## Oryza sativa PDIL2-3 Protein disulfide isomerase-like 2-3

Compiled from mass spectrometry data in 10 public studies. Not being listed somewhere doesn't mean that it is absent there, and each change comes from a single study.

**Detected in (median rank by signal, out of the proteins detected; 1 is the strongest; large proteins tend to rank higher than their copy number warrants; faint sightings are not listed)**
seed | rank 260 of 6000 (1 study)
shoot (Oryza sativa with Rhizoctonia solani) | rank 740 of 4300 (1 study)
shoot | rank 750 of 4300 (1 study)
cultured cells | rank 690 of 1900 (1 study)
seedling | rank 1000 of 4200 (1 study)
leaf | rank 1300 of 6200 (5 studies, 570 to 1700)
anther | rank 940 of 1700 (1 study)
leaf (Oryza sativa with Magnaporthe oryzae) | rank 1100 of 2300 (1 study)

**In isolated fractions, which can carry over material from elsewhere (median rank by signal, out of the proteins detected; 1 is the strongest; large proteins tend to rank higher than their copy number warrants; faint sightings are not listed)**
mature grain, starch granules | rank 200 of 1200 (1 study)
shoot, extracellular vesicles (Oryza sativa with Rhizoctonia solani) | rank 620 of 3300 (1 study)
shoot, extracellular vesicles | rank 730 of 3900 (1 study)

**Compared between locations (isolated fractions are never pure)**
seed vs leaf, in Oryza sativa: 8.1x higher (n=3)